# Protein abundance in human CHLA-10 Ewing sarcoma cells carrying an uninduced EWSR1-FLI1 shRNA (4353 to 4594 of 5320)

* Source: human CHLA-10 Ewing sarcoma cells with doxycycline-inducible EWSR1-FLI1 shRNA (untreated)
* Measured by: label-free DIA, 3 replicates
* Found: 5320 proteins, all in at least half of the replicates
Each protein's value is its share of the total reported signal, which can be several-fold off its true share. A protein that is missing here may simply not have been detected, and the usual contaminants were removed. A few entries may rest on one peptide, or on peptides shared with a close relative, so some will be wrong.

| rank | gene | protein name | share (ppm) |
| --- | --- | --- | --- |
| 4353 | ANKMY2 | Ankyrin repeat and MYND domain-containing protein 2 | 6 |
| 4354 | PFDN6 | Prefoldin subunit 6 | 6 |
| 4355 | MAPK6 | Mitogen-activated protein kinase 6 | 6 |
| 4356 | MMTAG2 | Multiple myeloma tumor-associated protein 2 | 5.9 |
| 4357 | CP | Ceruloplasmin | 5.9 |
| 4358 | NEU1 | Sialidase-1 | 5.9 |
| 4359 | CSTB | Cystatin-B | 5.9 |
| 4360 | EPDR1 | Mammalian ependymin-related protein 1 | 5.9 |
| 4361 | RSL24D1 | Probable ribosome biogenesis protein RLP24 | 5.9 |
| 4362 | CARMIL2 | Capping protein, Arp2/3 and myosin-I linker protein 2 | 5.9 |
| 4363 | MYO1G | Unconventional myosin-Ig | 5.9 |
| 4364 | SEMA3C | Semaphorin-3C | 5.9 |
| 4365 | PRPF40B | Pre-mRNA-processing factor 40 homolog B | 5.9 |
| 4366 | LLGL2 | LLGL scribble cell polarity complex component 2 | 5.9 |
| 4367 | NCOA3 | Nuclear receptor coactivator 3 | 5.9 |
| 4368 | ORC1 | Origin recognition complex subunit 1 | 5.9 |
| 4369 | CTDP1 | RNA polymerase II subunit A C-terminal domain phosphatase | 5.8 |
| 4370 | BLOC1S3 | Biogenesis of lysosome-related organelles complex 1 subunit 3 | 5.8 |
| 4371 | SAAL1 | Protein SAAL1 | 5.8 |
| 4372 | DPY19L1 | Protein C-mannosyl-transferase DPY19L1 | 5.8 |
| 4373 | ZSCAN20 | Zinc finger and SCAN domain-containing protein 20 | 5.8 |
| 4374 | ACADS | Short-chain specific acyl-CoA dehydrogenase, mitochondrial | 5.8 |
| 4375 | STAG1 | Cohesin subunit SA-1 | 5.8 |
| 4376 | WAC | WW domain-containing adapter protein with coiled-coil | 5.8 |
| 4377 | PDLIM4 | PDZ and LIM domain protein 4 | 5.8 |
| 4378 | MRPL32 | Large ribosomal subunit protein bL32m | 5.7 |
| 4379 | TBC1D23 | TBC1 domain family member 23 | 5.7 |
| 4380 | EIPR1 | EARP and GARP complex-interacting protein 1 | 5.7 |
| 4381 | HINT3 | Adenosine 5'-monophosphoramidase HINT3 | 5.7 |
| 4382 | YIPF5 | Protein YIPF5 | 5.7 |
| 4383 | OVCA2 | Esterase OVCA2 | 5.7 |
| 4384 | CDK7 | Cyclin-dependent kinase 7 | 5.7 |
| 4385 | TTI1 | TELO2-interacting protein 1 homolog | 5.7 |
| 4386 | BCL7C | B-cell CLL/lymphoma 7 protein family member C | 5.7 |
| 4387 | TRIM71 | E3 ubiquitin-protein ligase TRIM71 | 5.7 |
| 4388 | PPP1R12C | Protein phosphatase 1 regulatory subunit 12C | 5.7 |
| 4389 | TSEN34 | tRNA-splicing endonuclease subunit Sen34 | 5.7 |
| 4390 | NFRKB | Nuclear factor related to kappa-B-binding protein | 5.7 |
| 4391 | HMBOX1 | Homeobox-containing protein 1 | 5.7 |
| 4392 | SV2A | Synaptic vesicle glycoprotein 2A | 5.7 |
| 4393 | FADS1 | Acyl-CoA (8-3)-desaturase | 5.7 |
| 4394 | SLC25A25 | Mitochondrial adenyl nucleotide antiporter SLC25A25 | 5.7 |
| 4395 | VKORC1 | Vitamin K epoxide reductase complex subunit 1 | 5.6 |
| 4396 | KAT2B | Histone acetyltransferase KAT2B | 5.6 |
| 4397 | SLC44A1 | Choline transporter-like protein 1 | 5.6 |
| 4398 | CETN2 | Centrin-2 | 5.6 |
| 4399 | LRSAM1 | E3 ubiquitin-protein ligase LRSAM1 | 5.6 |
| 4400 | SLC39A10 | Zinc transporter ZIP10 | 5.6 |
| 4401 | EIF4E2 | Eukaryotic translation initiation factor 4E type 2 | 5.6 |
| 4402 | CXXC1 | CXXC-type zinc finger protein 1 | 5.6 |
| 4403 | HERC1 | Probable E3 ubiquitin-protein ligase HERC1 | 5.6 |
| 4404 | CSNK1A1 | Casein kinase I isoform alpha | 5.6 |
| 4405 | CDK19 | Cyclin-dependent kinase 19 | 5.6 |
| 4406 | SSBP4 | Single-stranded DNA-binding protein 4 | 5.6 |
| 4407 | GINS4 | DNA replication complex GINS protein SLD5 | 5.6 |
| 4408 | IGF1R | Insulin-like growth factor 1 receptor | 5.6 |
| 4409 | PRAMEF12 | PRAME family member 12 | 5.6 |
| 4410 | MDK | Midkine | 5.5 |
| 4411 | LPCAT2 | Lysophosphatidylcholine acyltransferase 2 | 5.5 |
| 4412 | MED12 | Mediator of RNA polymerase II transcription subunit 12 | 5.5 |
| 4413 | SDHC | Succinate dehydrogenase cytochrome b560 subunit, mitochondrial | 5.5 |
| 4414 | TDP2 | Tyrosyl-DNA phosphodiesterase 2 | 5.5 |
| 4415 | TYSND1 | Peroxisomal leader peptide-processing protease | 5.5 |
| 4416 | POLR3E | DNA-directed RNA polymerase III subunit RPC5 | 5.5 |
| 4417 | XPO6 | Exportin-6 | 5.5 |
| 4418 | MPEG1 | Macrophage-expressed gene 1 protein | 5.5 |
| 4419 | ERCC5 | DNA excision repair protein ERCC-5 | 5.4 |
| 4420 | TMED1 | Transmembrane emp24 domain-containing protein 1 | 5.4 |
| 4421 | ING3 | Inhibitor of growth protein 3 | 5.4 |
| 4422 | RAB44 | Ras-related protein Rab-44 | 5.4 |
| 4423 | RPS6KA5 | Ribosomal protein S6 kinase alpha-5 | 5.4 |
| 4424 | COX7C | Cytochrome c oxidase subunit 7C, mitochondrial | 5.4 |
| 4425 | TBC1D10B | TBC1 domain family member 10B | 5.4 |
| 4426 | YPEL5 | Protein yippee-like 5 | 5.4 |
| 4427 | UBR3 | E3 ubiquitin-protein ligase UBR3 | 5.4 |
| 4428 | PEX11B | Peroxisomal membrane protein 11B | 5.4 |
| 4429 | CNRIP1 | CB1 cannabinoid receptor-interacting protein 1 | 5.4 |
| 4430 | MTERF3 | Transcription termination factor 3, mitochondrial | 5.4 |
| 4431 | RRP8 | Ribosomal RNA-processing protein 8 | 5.4 |
| 4432 | PCDHA13 | Protocadherin alpha-13 | 5.4 |
| 4433 | ATG4C | Cysteine protease ATG4C | 5.3 |
| 4434 | CD46 | Membrane cofactor protein | 5.3 |
| 4435 | TMEM128 | Transmembrane protein 128 | 5.3 |
| 4436 | SLAIN2 | SLAIN motif-containing protein 2 | 5.3 |
| 4437 | PINX1 | PIN2/TERF1-interacting telomerase inhibitor 1 | 5.3 |
| 4438 | BORCS6 | BLOC-1-related complex subunit 6 | 5.3 |
| 4439 | THUMPD3 | tRNA (guanine(6)-N(2))-methyltransferase THUMP3 | 5.3 |
| 4440 | SUDS3 | Sin3 histone deacetylase corepressor complex component SDS3 | 5.3 |
| 4441 | ARF3 | ADP-ribosylation factor 3 | 5.3 |
| 4442 | ABHD14B | Putative protein-lysine deacylase ABHD14B | 5.3 |
| 4443 | OSTF1 | Osteoclast-stimulating factor 1 | 5.3 |
| 4444 | ABCB8 | Mitochondrial potassium channel ATP-binding subunit | 5.3 |
| 4445 | STK26 | Serine/threonine-protein kinase 26 | 5.3 |
| 4446 | C2orf49 | Ashwin | 5.2 |
| 4447 | COX7B | Cytochrome c oxidase subunit 7B, mitochondrial | 5.2 |
| 4448 | SETD1A | Histone-lysine N-methyltransferase SETD1A | 5.2 |
| 4449 | BUD13 | BUD13 homolog | 5.2 |
| 4450 | ADAM10 | Disintegrin and metalloproteinase domain-containing protein 10 | 5.2 |
| 4451 | SYNJ1 | Synaptojanin-1 | 5.2 |
| 4452 | PACC1 | Proton-activated chloride channel | 5.2 |
| 4453 | YEATS2 | YEATS domain-containing protein 2 | 5.2 |
| 4454 | CMTM3 | CKLF-like MARVEL transmembrane domain-containing protein 3 | 5.2 |
| 4455 | DAPK1 | Death-associated protein kinase 1 | 5.2 |
| 4456 | ANTXR1 | Anthrax toxin receptor 1 | 5.2 |
| 4457 | LRCH1 | Leucine-rich repeat and calponin homology domain-containing protein 1 | 5.2 |
| 4458 | THADA | tRNA (32-2'-O)-methyltransferase regulator THADA | 5.2 |
| 4459 | MRPL57 | Large ribosomal subunit protein mL63 | 5.2 |
| 4460 | PDP1 | [Pyruvate dehydrogenase [acetyl-transferring]]-phosphatase 1, mitochondrial | 5.1 |
| 4461 | SHANK2 | SH3 and multiple ankyrin repeat domains protein 2 | 5.1 |
| 4462 | YIPF4 | Protein YIPF4 | 5.1 |
| 4463 | MAP3K7 | Mitogen-activated protein kinase kinase kinase 7 | 5.1 |
| 4464 | EHD2 | EH domain-containing protein 2 | 5.1 |
| 4465 | G6PC3 | Glucose-6-phosphatase 3 | 5.1 |
| 4466 | PURA | Transcriptional activator protein Pur-alpha | 5.1 |
| 4467 | NR2C2AP | Nuclear receptor 2C2-associated protein | 5.1 |
| 4468 | CSNK1E | Casein kinase I isoform epsilon | 5.1 |
| 4469 | DHRSX | Polyprenol dehydrogenase | 5.1 |
| 4470 | TOPAZ1 | Protein TOPAZ1 | 5.1 |
| 4471 | TAP2 | Antigen peptide transporter 2 | 5.1 |
| 4472 | ADGRG2 | Adhesion G-protein coupled receptor G2 | 5.1 |
| 4473 | ATF2 | Cyclic AMP-dependent transcription factor ATF-2 | 5.1 |
| 4474 | SLC27A3 | Long-chain fatty acid transport protein 3 | 5.1 |
| 4475 | CORO1A | Coronin-1A | 5.1 |
| 4476 | ZNF281 | Zinc finger protein 281 | 5.1 |
| 4477 | RNF130 | E3 ubiquitin-protein ligase RNF130 | 5 |
| 4478 | TUBG1 | Tubulin gamma-1 chain | 5 |
| 4479 | POLR2F | DNA-directed RNA polymerases I, II, and III subunit RPABC2 | 5 |
| 4480 | CENPK | Centromere protein K | 5 |
| 4481 | NT5DC3 | 5'-nucleotidase domain-containing protein 3 | 5 |
| 4482 | PCBD1 | Pterin-4-alpha-carbinolamine dehydratase | 5 |
| 4483 | LGALS3BP | Galectin-3-binding protein | 5 |
| 4484 | CD109 | CD109 antigen | 5 |
| 4485 | IGFBP5 | Insulin-like growth factor-binding protein 5 | 5 |
| 4486 | ERGIC2 | Endoplasmic reticulum-Golgi intermediate compartment protein 2 | 5 |
| 4487 | KRTCAP2 | Dolichyl-diphosphooligosaccharide--protein glycosyltransferase subunit KCP2 | 5 |
| 4488 | RBM6 | RNA-binding protein 6 | 5 |
| 4489 | RSRC1 | Serine/Arginine-related protein 53 | 5 |
| 4490 | DYSF | Dysferlin | 5 |
| 4491 | MRPL54 | Large ribosomal subunit protein mL54 | 5 |
| 4492 | FAM20A | Pseudokinase FAM20A | 5 |
| 4493 | MVK | Mevalonate kinase | 5 |
| 4494 | TRAPPC1 | Trafficking protein particle complex subunit 1 | 5 |
| 4495 | NDUFA6 | NADH dehydrogenase [ubiquinone] 1 alpha subcomplex subunit 6 | 5 |
| 4496 | CDKN2A | Cyclin-dependent kinase inhibitor 2A | 5 |
| 4497 | COMMD3 | COMM domain-containing protein 3 | 4.9 |
| 4498 | ADIPOR1 | Adiponectin receptor protein 1 | 4.9 |
| 4499 | ODF2 | Outer dense fiber protein 2 | 4.9 |
| 4500 | PLGRKT | Plasminogen receptor (KT) | 4.9 |
| 4501 | MED8 | Mediator of RNA polymerase II transcription subunit 8 | 4.9 |
| 4502 | MAOA | Amine oxidase [flavin-containing] A | 4.9 |
| 4503 | PIK3C2B | Phosphatidylinositol 4-phosphate 3-kinase C2 domain-containing subunit beta | 4.9 |
| 4504 | YOD1 | Ubiquitin thioesterase OTU1 | 4.9 |
| 4505 | S100B | Protein S100-B | 4.9 |
| 4506 | APLP2 | Amyloid beta precursor like protein 2 | 4.9 |
| 4507 | PDIA5 | Protein disulfide-isomerase A5 | 4.9 |
| 4508 | RBMX2 | RNA-binding motif protein, X-linked 2 | 4.9 |
| 4509 | YIPF3 | Protein YIPF3 | 4.9 |
| 4510 | NGDN | Neuroguidin | 4.9 |
| 4511 | POMK | Protein O-mannose kinase | 4.9 |
| 4512 | HMGXB3 | HMG domain-containing protein 3 | 4.9 |
| 4513 | STON1 | Stonin-1 | 4.9 |
| 4514 | LYST | Lysosomal-trafficking regulator | 4.8 |
| 4515 | PNPO | Pyridoxine-5'-phosphate oxidase | 4.8 |
| 4516 | PATJ | InaD-like protein | 4.8 |
| 4517 | IFIT5 | Interferon-induced protein with tetratricopeptide repeats 5 | 4.8 |
| 4518 | GPRIN1 | G protein-regulated inducer of neurite outgrowth 1 | 4.8 |
| 4519 | UQCC2 | Ubiquinol-cytochrome c reductase complex assembly factor 2 | 4.8 |
| 4520 | AGA | N(4)-(beta-N-acetylglucosaminyl)-L-asparaginase | 4.8 |
| 4521 | TSR2 | Pre-rRNA-processing protein TSR2 homolog | 4.8 |
| 4522 | ACBD6 | Acyl-CoA-binding domain-containing protein 6 | 4.8 |
| 4523 | ZNHIT2 | Zinc finger HIT domain-containing protein 2 | 4.8 |
| 4524 | IFIT2 | Interferon-induced protein with tetratricopeptide repeats 2 | 4.7 |
| 4525 | MPHOSPH8 | M-phase phosphoprotein 8 | 4.7 |
| 4526 | HMG20A | High mobility group protein 20A | 4.7 |
| 4527 | GSTZ1 | Maleylacetoacetate isomerase | 4.7 |
| 4528 | GALT | Galactose-1-phosphate uridylyltransferase | 4.7 |
| 4529 | SMUG1 | Single-strand selective monofunctional uracil DNA glycosylase | 4.7 |
| 4530 | CCDC80 | Coiled-coil domain-containing protein 80 | 4.7 |
| 4531 | ZFAND5 | AN1-type zinc finger protein 5 | 4.7 |
| 4532 | NXT1 | NTF2-related export protein 1 | 4.7 |
| 4533 | PALB2 | Partner and localizer of BRCA2 | 4.7 |
| 4534 | ZMYND11 | Zinc finger MYND domain-containing protein 11 | 4.7 |
| 4535 | SLC43A2 | Large neutral amino acids transporter small subunit 4 | 4.7 |
| 4536 | TMEM214 | Transmembrane protein 214 | 4.7 |
| 4537 | TRIP4 | Activating signal cointegrator 1 | 4.7 |
| 4538 | HS1BP3 | HCLS1-binding protein 3 | 4.7 |
| 4539 | RPS21 | Small ribosomal subunit protein eS21 | 4.7 |
| 4540 | MKLN1 | Muskelin | 4.6 |
| 4541 | CCDC90B | Coiled-coil domain-containing protein 90B, mitochondrial | 4.6 |
| 4542 | RRAGC | Ras-related GTP-binding protein C | 4.6 |
| 4543 | ZC3H7B | Zinc finger CCCH domain-containing protein 7B | 4.6 |
| 4544 | PEX6 | Peroxisomal ATPase PEX6 | 4.6 |
| 4545 | RNF214 | RING finger protein 214 | 4.6 |
| 4546 | NOMO1 | BOS complex subunit NOMO1 | 4.6 |
| 4547 | SETD7 | Histone-lysine N-methyltransferase SETD7 | 4.6 |
| 4548 | SCRN1 | Secernin-1 | 4.6 |
| 4549 | CSRP2 | Cysteine and glycine-rich protein 2 | 4.6 |
| 4550 | PHF23 | PHD finger protein 23 | 4.6 |
| 4551 | CBX4 | E3 SUMO-protein ligase CBX4 | 4.6 |
| 4552 | HPCAL1 | Hippocalcin-like protein 1 | 4.6 |
| 4553 | TSSC4 | U5 small nuclear ribonucleoprotein TSSC4 | 4.6 |
| 4554 | HDAC3 | Histone deacetylase 3 | 4.5 |
| 4555 | TUSC1 | Tumor suppressor candidate gene 1 protein | 4.5 |
| 4556 | SRGAP1 | SLIT-ROBO Rho GTPase-activating protein 1 | 4.5 |
| 4557 | KDELR1 | ER lumen protein-retaining receptor 1 | 4.5 |
| 4558 | MAF1 | Repressor of RNA polymerase III transcription MAF1 homolog | 4.5 |
| 4559 | BAZ2B | Bromodomain adjacent to zinc finger domain protein 2B | 4.5 |
| 4560 | CLTB | Clathrin light chain B | 4.5 |
| 4561 | TCF12 | Transcription factor 12 | 4.5 |
| 4562 | FAM8A1 | Protein FAM8A1 | 4.5 |
| 4563 | INTS8 | Integrator complex subunit 8 | 4.5 |
| 4564 | FIBP | Acidic fibroblast growth factor intracellular-binding protein | 4.5 |
| 4565 | FLRT2 | Leucine-rich repeat transmembrane protein FLRT2 | 4.5 |
| 4566 | PKP2 | Plakophilin-2 | 4.5 |
| 4567 | SERPINB9 | Serpin B9 | 4.5 |
| 4568 | DYNLT1 | Dynein light chain Tctex-type 1 | 4.4 |
| 4569 | WNK1 | Serine/threonine-protein kinase WNK1 | 4.4 |
| 4570 | PLA2G15 | Lysosomal phospholipase A and acyltransferase | 4.4 |
| 4571 | RAI1 | Retinoic acid-induced protein 1 | 4.4 |
| 4572 | DYNLRB1 | Dynein light chain roadblock-type 1 | 4.4 |
| 4573 | CHM | Rab proteins geranylgeranyltransferase component A 1 | 4.4 |
| 4574 | GNAS | Guanine nucleotide-binding protein G(s) subunit alpha isoforms XLas | 4.4 |
| 4575 | NDUFAF2 | NADH dehydrogenase [ubiquinone] 1 alpha subcomplex assembly factor 2 | 4.4 |
| 4576 | PHYKPL | 5-phosphohydroxy-L-lysine phospho-lyase | 4.4 |
| 4577 | POMGNT1 | Protein O-linked-mannose beta-1,2-N-acetylglucosaminyltransferase 1 | 4.4 |
| 4578 | ICMT | Protein-S-isoprenylcysteine O-methyltransferase | 4.4 |
| 4579 | GSTA3 | Glutathione S-transferase A3 | 4.4 |
| 4580 | HS6ST2 | Heparan-sulfate 6-O-sulfotransferase 2 | 4.4 |
| 4581 | MRPL51 | Large ribosomal subunit protein mL51 | 4.4 |
| 4582 | DOLPP1 | Dolichyldiphosphatase 1 | 4.4 |
| 4583 | GPAT4 | Glycerol-3-phosphate acyltransferase 4 | 4.4 |
| 4584 | UNC119 | Protein unc-119 homolog A | 4.4 |
| 4585 | CAMK1D | Calcium/calmodulin-dependent protein kinase type 1D | 4.4 |
| 4586 | STX2 | Syntaxin-2 | 4.3 |
| 4587 | FTH1 | Ferritin heavy chain | 4.3 |
| 4588 | EED | Polycomb protein EED | 4.3 |
| 4589 | ERCC1 | DNA excision repair protein ERCC-1 | 4.3 |
| 4590 | VPS35L | VPS35 endosomal protein-sorting factor-like | 4.3 |
| 4591 | PDK3 | [Pyruvate dehydrogenase (acetyl-transferring)] kinase isozyme 3, mitochondrial | 4.3 |
| 4592 | CBX2 | Chromobox protein homolog 2 | 4.3 |
| 4593 | CFAP36 | Cilia- and flagella-associated protein 36 | 4.3 |
| 4594 | PPP3CC | Serine/threonine-protein phosphatase 2B catalytic subunit gamma isoform | 4.3 |